== TG 16:1_36:3 ==

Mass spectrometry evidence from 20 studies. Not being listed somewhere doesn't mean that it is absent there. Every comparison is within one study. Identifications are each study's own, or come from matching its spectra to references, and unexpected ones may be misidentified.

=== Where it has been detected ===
blood plasma (Homo sapiens)  4 studies
liver (Mus musculus)  2 studies
blood plasma (Mus musculus)  2 studies
blood serum (Bos taurus)  1 study
melanoma xenograft tumor (Homo sapiens with Mus musculus)  1 study
blood serum (Homo sapiens)  1 study
adipose stem cells (Homo sapiens)  1 study
umbilical cord blood plasma (Homo sapiens)  1 study
MCF-7 cells (Homo sapiens)  1 study
T-47D cells (Homo sapiens)  1 study
feces (Homo sapiens)  1 study
A549 cells (Homo sapiens)  1 study
T3M4 cells (Homo sapiens)  1 study
bone marrow-derived macrophages (Mus musculus)  1 study
liver tumor (Mus musculus)  1 study
white adipose tissue (Myotis lucifugus)  1 study
liver (Rattus norvegicus)  1 study

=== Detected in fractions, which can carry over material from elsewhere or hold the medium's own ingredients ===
SH-SY5Y cells, endolysosomes (Homo sapiens)  1 study

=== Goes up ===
acetylated LDL preload vs untreated, in bone marrow-derived macrophages from male C57BL/6J mice: 20× (n=4)
TLR3 ligand (48 h) vs untreated, in bone marrow-derived macrophages from male C57BL/6J mice: 15× (n=4)
TLR4 ligand (48 h) vs untreated, in bone marrow-derived macrophages from male C57BL/6J mice: 37× (n=4)
TLR7 ligand (48 h) vs untreated, in bone marrow-derived macrophages from male C57BL/6J mice: 2.9× (n=4); this study has 6 more such comparisons
TLR3 ligand (24 h) vs untreated, in bone marrow-derived macrophages differentiated in culture from C57BL/6J mice: 1.8× (n=4)
TLR2 ligand (48 h) vs untreated, in bone marrow-derived macrophages differentiated in culture from C57BL/6J mice: 1.8× (n=4)
TLR3 ligand (48 h) vs untreated, in bone marrow-derived macrophages differentiated in culture from C57BL/6J mice: 12× (n=4)
TLR4 ligand (48 h) vs untreated, in bone marrow-derived macrophages differentiated in culture from C57BL/6J mice: 6.5× (n=4); this study has 2 more such comparisons
TLR2 ligand (48 h) vs untreated, in bone marrow-derived macrophages from C57BL/6J mice: 2× (n=4)
TLR3 ligand (48 h) vs untreated, in bone marrow-derived macrophages from C57BL/6J mice: 20× (n=4)
TLR4 ligand (48 h) vs untreated, in bone marrow-derived macrophages from C57BL/6J mice: 8.2× (n=4)
TLR7 ligand (48 h) vs untreated, in bone marrow-derived macrophages from C57BL/6J mice: 7.2× (n=4)
TLR9 ligand (48 h) vs untreated, in bone marrow-derived macrophages from C57BL/6J mice: 2.9× (n=4)
interferon-gamma vs untreated, in IFNAR knockout cells, in bone marrow-derived macrophages from C57BL/6J mice, IFNAR knockout: 2.2× (n=4)
TLR4 ligand plus interferon-gamma vs untreated, in IFNAR knockout cells, in bone marrow-derived macrophages from C57BL/6J mice, IFNAR knockout: 26× (n=4)
high fat diet vs control diet, both PBS injected, in liver of adult male C57BL/6N mice: 4.9× (n=4)
chronic 10% CCl4 vs olive oil control, in liver of adult male mice: 1.8× (n=6)
giredestrant (7 days) vs DMSO, in human MCF-7 breast cancer cells: 1.6× (n=4)
giredestrant (1 nM, 7 days) vs DMSO, in human MCF-7 breast cancer cells: 1.6× (n=4)
giredestrant plus palbociclib (7 days) vs DMSO, in human MCF-7 breast cancer cells: 3.3× (n=4)